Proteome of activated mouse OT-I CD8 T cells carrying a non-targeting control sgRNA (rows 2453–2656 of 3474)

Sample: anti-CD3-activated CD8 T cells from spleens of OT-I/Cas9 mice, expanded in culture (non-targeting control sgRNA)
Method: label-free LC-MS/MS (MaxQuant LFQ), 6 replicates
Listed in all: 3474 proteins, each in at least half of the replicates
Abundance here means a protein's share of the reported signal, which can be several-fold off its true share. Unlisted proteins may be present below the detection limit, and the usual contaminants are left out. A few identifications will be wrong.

Pbrm1 [Q8BSQ9] [37 ppm]
Casp1 [P29452] [37 ppm]
Itpr1 [P11881] [37 ppm]
Dctn4 [Q8CBY8] [37 ppm]
Emc1 [Q8C7X2] [37 ppm]
Zgpat [Q8VDM1] [37 ppm]
Phpt1 [Q9DAK9] [37 ppm]
Ngly1 [Q9JI78] [37 ppm]
Ppp6r3 [Q922D4] [37 ppm]
Nit1 [Q8VDK1] [37 ppm]
Ythdf3 [Q8BYK6] [37 ppm]
Vps33b [P59016] [37 ppm]
Pip4k2c [Q91XU3] [37 ppm]
Coq9 [Q8K1Z0] [37 ppm]
Dnmt3a [O88508] [37 ppm]
Mtarc2 [Q922Q1] [37 ppm]
Gabpa [Q00422] [37 ppm]
Ndufb3 [Q9CQZ6] [37 ppm]
Atp2b1 [G5E829] [37 ppm]
Ranbp10 [Q6VN19] [37 ppm]
Mrpl11 [Q9CQF0] [37 ppm]
Dpp9 [Q8BVG4] [37 ppm]
Frmd8 [Q3UFK8] [37 ppm]
Stat4 [P42228] [37 ppm]
Dock11 [A2AF47] [37 ppm]
Tnfaip8 [Q921Z5] [37 ppm]
Stat5b [P42232] [37 ppm]
Usp4 [P35123] [37 ppm]
Tmem43 [Q9DBS1] [37 ppm]
Ethe1 [Q9DCM0] [37 ppm]
Uba6 [Q8C7R4] [37 ppm]
Acot2/Acot1 [Q9QYR9] [37 ppm]
Tom1 [O88746] [37 ppm]
Adpgk [Q8VDL4] [36 ppm]
Fcf1 [Q9CTH6] [36 ppm]
Cpsf1 [Q9EPU4] [36 ppm]
Traf3ip3 [Q8C0G2] [36 ppm]
Rpap3 [Q9D706] [36 ppm]
Lsg1 [Q3UM18] [36 ppm]
Atg3 [Q9CPX6] [36 ppm]
Tsg101 [Q61187] [36 ppm]
Htatip2 [Q9Z2G9] [36 ppm]
Ptpn11 [P35235] [36 ppm]
Nrf1 [Q9WU00] [36 ppm]
Ppm1b [P36993] [36 ppm]
Otud4 [B2RRE7] [36 ppm]
Ddx20 [Q9JJY4] [36 ppm]
Grcc10 [O35127] [36 ppm]
Polr2h [Q923G2] [36 ppm]
Rbm34 [Q8C5L7] [36 ppm]
Pcnt [P48725] [36 ppm]
Stx11 [Q9D3G5] [36 ppm]
Erbin [Q80TH2] [36 ppm]
Ripk1 [Q60855] [36 ppm]
Ubr7 [Q8BU04] [36 ppm]
Prrc1 [Q3UPH1] [36 ppm]
Acp5 [Q05117] [36 ppm]
Ccdc43 [Q9CR29] [36 ppm]
Eef1akmt1 [Q9CY45] [36 ppm]
Eloa [Q8CB77] [36 ppm]
Guk1 [Q64520] [36 ppm]
Mcrip1 [Q3UGS4] [36 ppm]
Nmral1 [Q8K2T1] [36 ppm]
Lamp2 [P17047] [36 ppm]
Clasp1 [Q80TV8] [36 ppm]
Rbm7 [Q9CQT2] [36 ppm]
Psmg3 [Q9CZH3] [36 ppm]
Dhx30 [Q99PU8] [36 ppm]
Eefsec [Q9JHW4] [35 ppm]
Riok3 [Q9DBU3] [35 ppm]
Mrps21 [P58059] [35 ppm]
Nol8 [Q3UHX0] [35 ppm]
Rprd2 [Q6NXI6] [35 ppm]
Pold3 [Q9EQ28] [35 ppm]
Pum2 [Q80U58] [35 ppm]
Mrpl1 [Q99N96] [35 ppm]
Tm9sf2 [P58021] [35 ppm]
Mark2 [Q05512] [35 ppm]
Nisch [Q80TM9] [35 ppm]
Pdxdc1 [Q99K01] [35 ppm]
Cdca8 [Q8BHX3] [35 ppm]
Agfg2 [Q80WC7] [35 ppm]
Usp10 [P52479] [35 ppm]
Dgkz [Q80UP3] [35 ppm]
Ints12 [Q9D168] [35 ppm]
Pip4k2a [O70172] [35 ppm]
Colgalt1 [Q8K297] [35 ppm]
Uba3 [Q8C878] [35 ppm]
Trmt10c [Q3UFY8] [35 ppm]
Xrcc1 [Q60596] [35 ppm]
Arhgef6 [Q8K4I3] [35 ppm]
Ctsa [P16675] [35 ppm]
Stx18 [Q8VDS8] [35 ppm]
Sacm1l [Q9EP69] [35 ppm]
Jak1 [P52332] [35 ppm]
Rtf1 [A2AQ19] [35 ppm]
Lnpk [Q7TQ95] [35 ppm]
Tbc1d1 [Q60949] [35 ppm]
Atp5mj [P56379] [35 ppm]
Mphosph6 [Q9D1Q1] [35 ppm]
Cltb [Q6IRU5] [35 ppm]
Nudt2 [P56380] [35 ppm]
Chm [Q9QXG2] [35 ppm]
Ube2g2 [P60605] [34 ppm]
Adar [Q99MU3] [34 ppm]
Zc3h4 [Q6ZPZ3] [34 ppm]
Pola2 [P33611] [34 ppm]
Elf1 [Q60775] [34 ppm]
Pdcd2 [P46718] [34 ppm]
Vwa8 [Q8CC88] [34 ppm]
Rala [P63321] [34 ppm]
Grk6 [O70293] [34 ppm]
Emg1 [O35130] [34 ppm]
Mlec [Q6ZQI3] [34 ppm]
Washc2 [Q6PGL7] [34 ppm]
Dcaf7 [P61963] [34 ppm]
Rnaset2b/Rnaset2a [C0HKG6] [34 ppm]
Cnpy3 [Q9DAU1] [34 ppm]
Lxn [P70202] [34 ppm]
Tacc3 [Q9JJ11] [34 ppm]
Hsdl2 [Q2TPA8] [34 ppm]
Mrpl49 [Q9CQ40] [34 ppm]
Fgfr1op2 [Q9CRA9] [34 ppm]
Scaf4 [Q7TSH6] [34 ppm]
Adprs [Q8CG72] [34 ppm]
Brd2 [Q7JJ13] [34 ppm]
Rnf40 [Q3U319] [34 ppm]
Unc119b [Q8C4B4] [34 ppm]
Lamtor2 [Q9JHS3] [34 ppm]
Cd2 [P08920] [34 ppm]
Mrpl14 [Q9D1I6] [34 ppm]
Gem [P55041] [34 ppm]
Tmem209 [Q8BRG8] [34 ppm]
Nxn [P97346] [34 ppm]
Ltv1 [Q6NSQ7] [34 ppm]
Nup37 [Q9CWU9] [34 ppm]
Cdk2/Cdk3 [P97377] [34 ppm]
Msto1 [Q2YDW2] [33 ppm]
Ddx51 [Q6P9R1] [33 ppm]
Polr2d [Q9D7M8] [33 ppm]
Cstf3 [Q99LI7] [33 ppm]
Dctn6 [Q9WUB4] [33 ppm]
Trmt5 [Q9D0C4] [33 ppm]
Aurkb [O70126] [33 ppm]
Man2a1 [P27046] [33 ppm]
Vcl [Q64727] [33 ppm]
Polr1f [Q78WZ7] [33 ppm]
Faf1 [P54731] [33 ppm]
Hsd17b8 [P50171] [33 ppm]
Nt5c3a [Q9D020] [33 ppm]
Rrp8 [Q9DB85] [33 ppm]
Man1a1 [P45700] [33 ppm]
Emc4 [Q9CZX9] [33 ppm]
Ythdf1 [P59326] [33 ppm]
Hmg20a [Q9DC33] [33 ppm]
Surf2 [P09926] [33 ppm]
Stau1 [Q9Z108] [33 ppm]
Ppp1r10 [Q80W00] [33 ppm]
Cks2 [P56390] [33 ppm]
Ppp4r2 [Q0VGB7] [33 ppm]
Seh1l [Q8R2U0] [33 ppm]
Hsbp1 [Q9CQZ1] [33 ppm]
Lrch4 [Q921G6] [33 ppm]
Suox [Q8R086] [33 ppm]
Tkfc [Q8VC30] [33 ppm]
Zng1 [Q8VEH6] [33 ppm]
Csnk1d [Q9DC28] [33 ppm]
Wdr33 [Q8K4P0] [33 ppm]
Mrps27 [Q8BK72] [33 ppm]
Hgs [Q99LI8] [33 ppm]
Mea1 [Q64327] [33 ppm]
Gfm2 [Q8R2Q4] [33 ppm]
Pak1ip1 [Q9DCE5] [33 ppm]
Mcf2l [Q64096] [33 ppm]
Gimap3 [Q99MI6] [33 ppm]
Xrcc5 [P27641] [33 ppm]
Uck2 [Q99PM9] [33 ppm]
Cnot9 [Q9JKY0] [33 ppm]
Osbpl8 [B9EJ86] [33 ppm]
Cops5 [O35864] [32 ppm]
Rock2 [P70336] [32 ppm]
E2f4 [Q8R0K9] [32 ppm]
Nelfa [Q8BG30] [32 ppm]
Akna [Q80VW7] [32 ppm]
Q6PIU9, Uncharacterized protein FLJ45252 homolog [32 ppm]
Ramac [Q9CQY2] [32 ppm]
Dnaaf5 [B9EJR8] [32 ppm]
Nom1 [Q3UFM5] [32 ppm]
Atp13a1 [Q9EPE9] [32 ppm]
Smyd5 [Q3TYX3] [32 ppm]
Ube2z [Q3UE37] [32 ppm]
Cep170 [Q6A065] [32 ppm]
Rassf1 [Q99MK9] [32 ppm]
Rgs14 [P97492] [32 ppm]
Abcf3 [Q8K268] [32 ppm]
Ppt1 [O88531] [32 ppm]
Ctsw [P56203] [32 ppm]
Ndc1 [Q8VCB1] [32 ppm]
Stk38 [Q91VJ4] [32 ppm]
Eif2ak2 [Q03963] [32 ppm]
Setd3 [Q91WC0] [32 ppm]
Ash2l [Q91X20] [32 ppm]
Nup58 [Q8R332] [32 ppm]
Zmiz1 [Q6P1E1] [32 ppm]